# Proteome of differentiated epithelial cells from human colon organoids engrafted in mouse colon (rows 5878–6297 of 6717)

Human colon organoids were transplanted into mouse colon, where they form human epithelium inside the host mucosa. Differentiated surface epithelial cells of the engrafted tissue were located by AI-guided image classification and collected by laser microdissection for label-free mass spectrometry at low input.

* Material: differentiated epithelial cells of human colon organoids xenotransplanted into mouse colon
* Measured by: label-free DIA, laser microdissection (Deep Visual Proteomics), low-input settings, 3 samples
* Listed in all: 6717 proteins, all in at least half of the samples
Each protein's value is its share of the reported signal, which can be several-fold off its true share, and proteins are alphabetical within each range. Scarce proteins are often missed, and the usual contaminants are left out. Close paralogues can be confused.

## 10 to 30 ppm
* Protein AATF (AATF)
* 1-acylglycerol-3-phosphate O-acyltransferase ABHD5 (ABHD5)
* Adenosine deaminase (ADA)
* Arf-GAP with GTPase, ANK repeat and PH domain-containing protein 3 (AGAP3)
* A-kinase anchor protein 8-like (AKAP8L)
* Alpha-amylase 1B (AMY1B/AMY1C/AMY1A)
* AT-rich interactive domain-containing protein 5B (ARID5B)
* Ubiquitin-like protein ATG12 (ATG12)
* Atrophin-1 (ATN1)
* Calpain-8 (CAPN8)
* Coiled-coil domain-containing protein 127 (CCDC127)
* Coiled-coil domain-containing protein 134 (CCDC134)
* Coiled-coil domain-containing protein 85C (CCDC85C)
* Coiled-coil domain-containing protein 97 (CCDC97)
* CD82 antigen (CD82)
* Cyclin-dependent kinase 4 (CDK4)
* Serine/threonine-protein kinase Chk2 (CHEK2)
* C-Maf-inducing protein (CMIP)
* Cleavage and polyadenylation specificity factor subunit 4 (CPSF4)
* Protein CUSTOS (CUSTOS)
* Plasma membrane ascorbate-dependent reductase CYBRD1 (CYBRD1)
* Dachshund homolog 1 (DACH1)
* Death domain-associated protein 6 (DAXX)
* mRNA-decapping enzyme 1B (DCP1B)
* DET1- and DDB1-associated protein 1 (DDA1)
* DENN domain-containing protein 11 (DENND11)
* Diacylglycerol kinase theta (DGKQ)
* DmX-like protein 2 (DMXL2)
* Transcription factor E2F4 (E2F4)
* Ephrin-B2 (EFNB2)
* General transcription and DNA repair factor IIH helicase subunit XPD (ERCC2)
* ESF1 homolog (ESF1)
* Nuclease EXOG, mitochondrial (EXOG)
* Protein FAM13A (FAM13A)
* Fanconi anemia group I protein (FANCI)
* Ferredoxin-2, mitochondrial (FDX2)
* Glutamate carboxypeptidase 2 (FOLH1)
* EKC/KEOPS complex subunit GON7 (GON7)
* RAB6-interacting golgin (GORAB)
* G-protein coupled receptor family C group 5 member C (GPRC5C)
* Genetic suppressor element 1 (GSE1)
* Lymphoid-specific helicase (HELLS)
* Protein HIRA (HIRA)
* Gamma-interferon-inducible lysosomal thiol reductase (IFI30)
* Interleukin-1 receptor type 2 (IL1R2)
* Interleukin-36 receptor antagonist protein (IL36RN)
* Integrator complex subunit 14 (INTS14)
* Interleukin-1 receptor-associated kinase 1 (IRAK1)
* Interferon regulatory factor 9 (IRF9)
* Bifunctional arginine demethylase and lysyl-hydroxylase JMJD6 (JMJD6)
* Transcription factor JunB (JUNB)
* Kinase D-interacting substrate of 220 kDa (KIDINS220)
* Kinesin-associated protein 3 (KIFAP3)
* DNA/RNA-binding protein KIN17 (KIN)
* LIM domain-binding protein 1 (LDB1)
* Ligand-dependent nuclear receptor-interacting factor 1 (LRIF1)
* Protein MAK16 homolog (MAK16)
* Mitogen-activated protein kinase kinase kinase 6 (MAP3K6)
* Protein max (MAX)
* Multiple C2 and transmembrane domain-containing protein 2 (MCTP2)
* Mediator of RNA polymerase II transcription subunit 12 (MED12)
* Mediator of RNA polymerase II transcription subunit 18 (MED18)
* Mediator of RNA polymerase II transcription subunit 8 (MED8)
* E3 ubiquitin-protein ligase MIB1 (MIB1)
* Mannose-P-dolichol utilization defect 1 protein (MPDU1)
* Methylsterol monooxygenase 1 (MSMO1)
* Phosphatidylinositol-3,5-bisphosphate 3-phosphatase MTMR3 (MTMR3)
* Metaxin-3 (MTX3)
* Unconventional myosin-XIX (MYO19)
* Nestin (NES)
* Nicotinamide/nicotinic acid mononucleotide adenylyltransferase 3 (NMNAT3)
* Nephrocystin-1 (NPHP1)
* Nuclear receptor subfamily 2 group C member 2 (NR2C2)
* Kinetochore protein Nuf2 (NUF2)
* Oxysterol-binding protein-related protein 1 (OSBPL1A)
* Phosphofurin acidic cluster sorting protein 2 (PACS2)
* Pantothenate kinase 3 (PANK3)
* High affinity cAMP-specific and IBMX-insensitive 3',5'-cyclic phosphodiesterase 8A (PDE8A)
* Plasmanylethanolamine desaturase 1 (PEDS1)
* GPI inositol-deacylase (PGAP1)
* Phosphatase and actin regulator 4 (PHACTR4)
* PHD finger protein 14 (PHF14)
* GDP-fucose protein O-fucosyltransferase 2 (POFUT2)
* DNA-directed RNA polymerase I subunit RPA49 (POLR1E)
* DNA-directed RNA polymerase II subunit GRINL1A (POLR2M)
* 5'-AMP-activated protein kinase subunit beta-2 (PRKAB2)
* Prominin-1 (PROM1)
* Prominin-2 (PROM2)
* Proline-rich protein 12 (PRR12)
* Protein prenyltransferase alpha subunit repeat-containing protein 1 (PTAR1)
* Phosphatidylserine synthase 1 (PTDSS1)
* Rac GTPase-activating protein 1 (RACGAP1)
* Ran-binding protein 9 (RANBP9)
* Ras GTPase-activating protein 3 (RASA3)
* Putative RNA-binding protein 15B (RBM15B)
* RNA binding motif protein, X-linked-like-1 (RBMXL1)
* RCC1 domain-containing protein 1 (RCCD1)
* Antiviral innate immune response receptor RIG-I (RIGI)
* Ribosomal RNA-processing protein 7 homolog A (RRP7A)
* Lathosterol oxidase (SC5D)
* Stromal cell-derived factor 2 (SDF2)
* Epimerase family protein SDR39U1 (SDR39U1)
* Serine incorporator 1 (SERINC1)
* Histone-lysine N-methyltransferase SETD7 (SETD7)
* Histone-lysine N-methyltransferase SETMAR (SETMAR)
* Shiftless antiviral inhibitor of ribosomal frameshifting protein (SHFL)
* Mitochondrial basic amino acids transporter (SLC25A29)
* Zinc transporter ZIP5 (SLC39A5)
* Sodium bicarbonate cotransporter 3 (SLC4A7)
* Schlafen family member 5 (SLFN5)
* Sorting nexin-8 (SNX8)
* Sterol regulatory element-binding protein 2 (SREBF2)
* Protein SSXT (SS18)
* Microtubule nucleation factor SSNA1 (SSNA1)
* Serine/threonine-protein kinase 16 (STK16)
* Transcription initiation factor TFIID subunit 4 (TAF4)
* Transcription initiation factor TFIID subunit 6 (TAF6)
* TAF6-like RNA polymerase II p300/CBP-associated factor-associated factor 65 kDa subunit 6L (TAF6L)
* TGF-beta receptor type-2 (TGFBR2)
* Protein TMED8 (TMED8)
* Tumor necrosis factor alpha-induced protein 8 (TNFAIP8)
* Tensin-4 (TNS4)
* Transcription intermediary factor 1-alpha (TRIM24)
* Tripartite motif-containing protein 5 (TRIM5)
* Tetratricopeptide repeat protein 17 (TTC17)
* Ubiquitin-conjugating enzyme E2 G1 (UBE2G1)
* Ubiquitin/ISG15-conjugating enzyme E2 L6 (UBE2L6)
* Uridine phosphorylase 1 (UPP1)
* Uracil phosphoribosyltransferase homolog (UPRT)
* Ubiquitin-related modifier 1 (URM1)
* Ubiquitin carboxyl-terminal hydrolase 3 (USP3)
* Ubiquitin carboxyl-terminal hydrolase 43 (USP43)
* Probable U3 small nucleolar RNA-associated protein 11 (UTP11)
* tRNA (guanine-N(7)-)-methyltransferase non-catalytic subunit WDR4 (WDR4)
* Serine/threonine-protein kinase WNK4 (WNK4)
* Palmitoyltransferase ZDHHC5 (ZDHHC5)
* Zinc finger protein 468 (ZNF468)
* Zinc finger protein 687 (ZNF687)
* Zinc finger protein 830 (ZNF830)
* Zinc-regulated GTPase metalloprotein activator 1B (ZNG1B)

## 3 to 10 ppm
* Alpha-1B-glycoprotein (A1BG)
* Broad substrate specificity ATP-binding cassette transporter ABCG2 (ABCG2)
* Alpha/beta hydrolase domain-containing protein 17B (ABHD17B)
* Phospholipase ABHD3 (ABHD3)
* Activator of basal transcription 1 (ABT1)
* Acyl-CoA-binding domain-containing protein 6 (ACBD6)
* Adenylate cyclase type 6 (ADCY6)
* Adhesion G-protein coupled receptor G1 (ADGRG1)
* Aryl hydrocarbon receptor (AHR)
* 5-aminolevulinate synthase, non-specific, mitochondrial (ALAS1)
* GDP-Man:Man(3)GlcNAc(2)-PP-Dol alpha-1,2-mannosyltransferase (ALG11)
* Alkaline phosphatase, tissue-nonspecific isozyme (ALPL)
* Ankyrin repeat domain-containing protein 26 (ANKRD26)
* AP-3 complex subunit mu-2 (AP3M2)
* DNA dC->dU-editing enzyme APOBEC-3B (APOBEC3B)
* Apolipoprotein L2 (APOL2)
* Protein ARK2N (ARK2N)
* ADP-ribosylation factor-like protein 2-binding protein (ARL2BP)
* ADP-ribosylation factor-like protein 6-interacting protein 6 (ARL6IP6)
* ATPase family AAA domain-containing protein 2B (ATAD2B)
* Atlastin-1 (ATL1)
* Phospholipid-transporting ATPase VB (ATP10B)
* Copper-transporting ATPase 1 (ATP7A)
* Cell death regulator Aven (AVEN)
* UDP-GlcNAc:betaGal beta-1,3-N-acetylglucosaminyltransferase 8 (B3GNT8)
* Bcl-2-like protein 12 (BCL2L12)
* B-cell CLL/lymphoma 9-like protein (BCL9L)
* BolA-like protein 1 (BOLA1)
* BLOC-1-related complex subunit 5 (BORCS5)
* BLOC-1-related complex subunit 8 (BORCS8)
* Bromodomain-containing protein 1 (BRD1)
* Bromodomain-containing protein 7 (BRD7)
* Butyrophilin subfamily 2 member A1 (BTN2A1)
* C1GALT1-specific chaperone 1 (C1GALT1C1)
* Adenylyl cyclase-associated protein 2 (CAP2)
* E3 ubiquitin-protein ligase CBL-B (CBLB)
* Coiled-coil domain-containing protein 137 (CCDC137)
* Coiled-coil domain-containing protein 9B (CCDC9B)
* Cyclin-Y-like protein 1 (CCNYL1)
* Borealin (CDCA8)
* Mitochondrial tRNA methylthiotransferase CDK5RAP1 (CDK5RAP1)
* Centrosomal protein of 170 kDa (CEP170)
* Centrosomal protein 43 (CEP43)
* Centrosomal protein of 44 kDa (CEP44)
* Chromodomain-helicase-DNA-binding protein 8 (CHD8)
* Choline/ethanolamine kinase (CHKB)
* Chromosome transmission fidelity protein 8 homolog (CHTF8)
* Protein Churchill (CHURC1)
* Cyclin-dependent kinases regulatory subunit 1 (CKS1B)
* CLK4-associating serine/arginine rich protein (CLASRP)
* Claudin domain-containing protein 1 (CLDND1)
* Protein CLEC16A (CLEC16A)
* Chloride intracellular channel protein 5 (CLIC5)
* Protein canopy homolog 4 (CNPY4)
* Consortin (CNST)
* Cytochrome c oxidase assembly protein COX18, mitochondrial (COX18)
* Cytochrome c oxidase assembly protein COX19 (COX19)
* Very large A-kinase anchor protein (CRYBG3)
* CTD small phosphatase-like protein 2 (CTDSPL2)
* CWF19-like protein 2 (CWF19L2)
* CXXC-type zinc finger protein 1 (CXXC1)
* Cytochrome b5 reductase 4 (CYB5R4)
* CYFIP-related Rac1 interactor A (CYRIA)
* Protein DENND6A (DENND6A)
* Dehydrogenase/reductase SDR family member 13 (DHRS13)
* Dematin (DMTN)
* DnaJ homolog subfamily C member 15 (DNAJC15)
* Dedicator of cytokinesis protein 2 (DOCK2)
* Sister chromatid cohesion protein DCC1 (DSCC1)
* tRNA-uridine aminocarboxypropyltransferase 2 (DTWD2)
* Dual specificity tyrosine-phosphorylation-regulated kinase 1A (DYRK1A)
* Polycomb protein EED (EED)
* EGF-containing fibulin-like extracellular matrix protein 2 (EFEMP2)
* EH domain-containing protein 3 (EHD3)
* RNA polymerase II elongation factor ELL (ELL)
* Ectonucleoside triphosphate diphosphohydrolase 4 (ENTPD4)
* Mammalian ependymin-related protein 1 (EPDR1)
* Epsin-3 (EPN3)
* Extended synaptotagmin-3 (ESYT3)
* Protein phosphatase EYA3 (EYA3)
* Fas apoptotic inhibitory molecule 1 (FAIM)
* Protein FAM241B (FAM241B)
* Fanconi anemia group D2 protein (FANCD2)
* F-box only protein 3 (FBXO3)
* F-box only protein 38 (FBXO38)
* F-box only protein 42 (FBXO42)
* F-box/WD repeat-containing protein 9 (FBXW9)
* FHF complex subunit HOOK-interacting protein 1A (FHIP1A)
* FK506-binding protein-like (FKBPL)
* Folliculin (FLCN)
* Frataxin, mitochondrial (FXN)
* Guanylate-binding protein 6 (GBP6)
* Intron Large complex component GCFC2 (GCFC2)
* Glutathione hydrolase 1 proenzyme (GGT1)
* DNA replication complex GINS protein PSF1 (GINS1)
* Glucocorticoid modulatory element-binding protein 1 (GMEB1)
* GMP reductase 1 (GMPR)
* Golgi reassembly-stacking protein 1 (GORASP1)
* G patch domain-containing protein 1 (GPATCH1)
* Growth hormone-regulated TBC protein 1 (GRTP1)
* General transcription factor IIH subunit 3 (GTF2H3)
* Histone H1.1 (H1-1)
* Histone deacetylase 4 (HDAC4)
* Hypoxia-inducible factor 1-alpha inhibitor (HIF1AN)
* Homer protein homolog 1 (HOMER1)
* Serine protease HTRA1 (HTRA1)
* Inositol polyphosphate-5-phosphatase A (INPP5A)
* Isochorismatase domain-containing protein 2 (ISOC2)
* Integral membrane protein 2B (ITM2B)
* Inositol 1,4,5-trisphosphate-gated calcium channel ITPR1 (ITPR1)
* Junctophilin-1 (JPH1)
* Junctophilin-2 (JPH2)
* BTB/POZ domain-containing protein KCTD9 (KCTD9)
* Lysine-specific demethylase 5B (KDM5B)
* Lysine-specific demethylase 6A (KDM6A)
* Uncharacterized protein KIAA1143 (KIAA1143)
* Kinesin-like protein KIF23 (KIF23)
* Krueppel-like factor 4 (KLF4)
* Kelch domain-containing protein 4 (KLHDC4)
* Protein KRI1 homolog (KRI1)
* Protein KTI12 homolog (KTI12)
* Purine nucleoside phosphorylase LACC1 (LACC1)
* Ligand-dependent corepressor (LCOR)
* Low density lipoprotein receptor adapter protein 1 (LDLRAP1)
* Galectin-2 (LGALS2)
* Lysosomal acid lipase/cholesteryl ester hydrolase (LIPA)
* Protein LLP homolog (LLPH)
* Lipase maturation factor 1 (LMF1)
* Lysophosphatidylcholine acyltransferase 1 (LPCAT1)
* Phosphatidate phosphatase LPIN3 (LPIN3)
* Lactoperoxidase (LPO)
* E3 ubiquitin-protein ligase listerin (LTN1)
* Mitochondrial assembly of ribosomal large subunit protein 1 (MALSU1)
* Mitogen-activated protein kinase kinase kinase 11 (MAP3K11)
* Mitogen-activated protein kinase kinase kinase 2 (MAP3K2)
* MAP/microtubule affinity-regulating kinase 3 (MARK3)
* MARVEL domain-containing protein 3 (MARVELD3)
* Germinal-center associated nuclear protein (MCM3AP)
* Multiple C2 and transmembrane domain-containing protein 1 (MCTP1)
* Mediator of RNA polymerase II transcription subunit 1 (MED1)
* Mediator of RNA polymerase II transcription subunit 10 (MED10)
* Mediator of RNA polymerase II transcription subunit 14 (MED14)
* Protein-L-histidine N-pros-methyltransferase (METTL9)
* Major facilitator superfamily domain-containing protein 4A (MFSD4A)
* Mitochondrial dynamics protein MIEF1 (MIEF1)
* MIF4G domain-containing protein (MIF4GD)
* Mortality factor 4-like protein 1 (MORF4L1)
* Large ribosomal subunit protein uL30m (MRPL30)
* Large ribosomal subunit protein bL35m (MRPL35)
* Mitochondrial fission regulator 1-like (MTFR1L)
* Myotubularin-related protein 9 (MTMR9)
* Mitochondrial ubiquitin ligase activator of NFKB 1 (MUL1)
* Isoform of Q9P2K5, Myelin expression factor 2 (MYEF2)
* Rab effector MyRIP (MYRIP)
* N-acyl-phosphatidylethanolamine-hydrolyzing phospholipase D (NAPEPLD)
* Protein NCBP2AS2 (NCBP2AS2)
* Nuclear receptor coactivator 2 (NCOA2)
* Nebulin (NEB)
* Nuclear factor of activated T-cells, cytoplasmic 2 (NFATC2)
* NF-kappa-B inhibitor epsilon (NFKBIE)
* NF-kappa-B-activating protein (NKAP)
* Nucleoside diphosphate kinase homolog 7 (NME7)
* Carboxyl-terminal PDZ ligand of neuronal nitric oxide synthase protein (NOS1AP)
* Nuclear exosome regulator NRDE2 (NRDE2)
* Neuropilin-1 (NRP1)
* Histone-lysine N-methyltransferase NSD2 (NSD2)
* Non-structural maintenance of chromosomes element 4 homolog A (NSMCE4A)
* Obscurin-like protein 1 (OBSL1)
* Centriole and centriolar satellite protein OFD1 (OFD1)
* Origin recognition complex subunit 2 (ORC2)
* Origin recognition complex subunit 3 (ORC3)
* Oxysterol-binding protein-related protein 7 (OSBPL7)
* Prolyl 3-hydroxylase 1 (P3H1)
* PAN2-PAN3 deadenylation complex catalytic subunit PAN2 (PAN2)
* Protein mono-ADP-ribosyltransferase PARP10 (PARP10)
* PCI domain-containing protein 2 (PCID2)
* Procollagen C-endopeptidase enhancer 1 (PCOLCE)
* cGMP-inhibited 3',5'-cyclic phosphodiesterase 3A (PDE3A)
* 3',5'-cyclic-AMP phosphodiesterase 4D (PDE4D)
* 3-phosphoinositide-dependent protein kinase 1 (PDPK1)
* Peroxisomal membrane protein PEX16 (PEX16)
* PHD finger protein 23 (PHF23)
* E3 SUMO-protein ligase PIAS2 (PIAS2)
* GPI ethanolamine phosphate transferase 2, catalytic subunit (PIGG)
* Phosphatidylinositol 4,5-bisphosphate 3-kinase catalytic subunit beta isoform (PIK3CB)
* Phosphatidylinositol 3-kinase regulatory subunit beta (PIK3R2)
* 1-phosphatidylinositol 4,5-bisphosphate phosphodiesterase beta-2 (PLCB2)
* Pleckstrin (PLEK)
* PMS1 protein homolog 1 (PMS1)
* Calcium-independent phospholipase A2-gamma (PNPLA8)
* Pogo transposable element with ZNF domain (POGZ)
* DNA polymerase epsilon subunit 4 (POLE4)
* DNA polymerase subunit gamma-2 (POLG2)
* DNA-directed RNA polymerase III subunit RPC4 (POLR3D)
* DNA-directed RNA polymerase III subunit RPC10 (POLR3K)
* Protein phosphatase 1 regulatory subunit 16A (PPP1R16A)
* Pre-mRNA-splicing factor 18 (PRPF18)
* Phosphatidylinositol 3,4,5-trisphosphate 3-phosphatase and dual-specificity protein phosphatase PTEN (PTEN)
* Receptor-type tyrosine-protein phosphatase beta (PTPRB)
* Poliovirus receptor (PVR)
* Rab11 family-interacting protein 4 (RAB11FIP4)
* Rab11 family-interacting protein 5 (RAB11FIP5)
* Ras-related protein Rab-19 (RAB19)
* Ras-related protein Rab-28 (RAB28)
* RNA-binding motif, single-stranded-interacting protein 2 (RBMS2)
* DNA-binding protein REPIN1 (REPIN1)
* Ribonuclease H2 subunit B (RNASEH2B)
* E3 ubiquitin-protein ligase RNF128 (RNF128)
* Protein rogdi homolog (ROGDI)
* Ribonuclease P protein subunit p38 (RPP38)
* Regulation of nuclear pre-mRNA domain-containing protein 2 (RPRD2)
* Repetin (RPTN)
* Replication termination factor 2 (RTF2)
* Protein RUFY3 (RUFY3)
* Protein Smaug homolog 2 (SAMD4B)
* Secernin-3 (SCRN3)
* Protein-associating with the carboxyl-terminal domain of ezrin (SCYL3)
* Protein SDA1 homolog (SDAD1)
* Selenoprotein P (SELENOP)
* Septin-6 (SEPTIN6)
* Small EDRK-rich factor 2 (SERF2)
* Histone-lysine N-methyltransferase SETDB1 (SETDB1)
* E3 ubiquitin-protein ligase SH3RF1 (SH3RF1)
* Signal-induced proliferation-associated 1-like protein 1 (SIPA1L1)
* NAD-dependent protein deacetylase sirtuin-1 (SIRT1)
* Solute carrier family 12 member 8 (SLC12A8)
* Equilibrative nucleoside transporter 1 (SLC29A1)
* Telomerase-binding protein EST1A (SMG6)
* Nonsense-mediated mRNA decay factor SMG9 (SMG9)
* Sorting nexin-13 (SNX13)
* Sorting nexin-14 (SNX14)
* Ankyrin repeat domain-containing protein SOWAHB (SOWAHB)
* Transcription factor Sp3 (SP3)
* Sphingosine kinase 2 (SPHK2)
* Serine protease inhibitor Kazal-type 1 (SPINK1)
* SLIT-ROBO Rho GTPase-activating protein 1 (SRGAP1)
* Serine racemase (SRR)
* Sulfiredoxin-1 (SRXN1)
* Beta-galactoside alpha-2,6-sialyltransferase 1 (ST6GAL1)
* AMSH-like protease (STAMBPL1)
* StAR-related lipid transfer protein 5 (STARD5)
* STING ER exit protein (STEEP1)
* Sulfotransferase 1E1 (SULT1E1)
* Syntabulin (SYBU)
* Synapsin-2 (SYN2)
* TGF-beta-activated kinase 1 and MAP3K7-binding protein 2 (TAB2)
* TBC1 domain family member 24 (TBC1D24)
* TATA-box-binding protein (TBP)
* TRPM8 channel-associated factor 2 (TCAF2)
* Transcription factor 7-like 2 (TCF7L2)
* T-complex protein 11-like protein 1 (TCP11L1)
* Tyrosyl-DNA phosphodiesterase 1 (TDP1)
* Transcriptional enhancer factor TEF-1 (TEAD1)
* Terminal nucleotidyltransferase 4B (TENT4B)
* TLE family member 5 (TLE5)
* Proton-transporting V-type ATPase complex assembly regulator TMEM9 (TMEM9)
* Trophoblast glycoprotein (TPBG)
* Tetratricopeptide repeat protein 5 (TTC5)
* Transcription termination factor 2 (TTF2)
* TPA-induced transmembrane protein (TTMP)
* Gamma-taxilin (TXLNG)
* tRNA wybutosine-synthesizing protein 5 (TYW5)
* Ubiquitin carboxyl-terminal hydrolase isozyme L1 (UCHL1)
* E3 ubiquitin-protein ligase UHRF1 (UHRF1)
* Ubiquitin carboxyl-terminal hydrolase 40 (USP40)
* WW domain-containing adapter protein with coiled-coil (WAC)
* WD repeat-containing protein 41 (WDR41)
* WD repeat-containing protein 7 (WDR7)
* WD repeat-containing protein 74 (WDR74)
* Protein wntless homolog (WLS)
* WD repeat-containing protein WRAP73 (WRAP73)
* Exportin-6 (XPO6)
* Y-box-binding protein 2 (YBX2)
* mRNA decay activator protein ZFP36L2 (ZFP36L2)
* Zinc finger MYM-type protein 3 (ZMYM3)
* Zinc finger MYM-type protein 4 (ZMYM4)
* Zinc finger protein 384 (ZNF384)
* Zinc finger protein 511 (ZNF511)
* Zinc finger protein 629 (ZNF629)
* NFX1-type zinc finger-containing protein 1 (ZNFX1)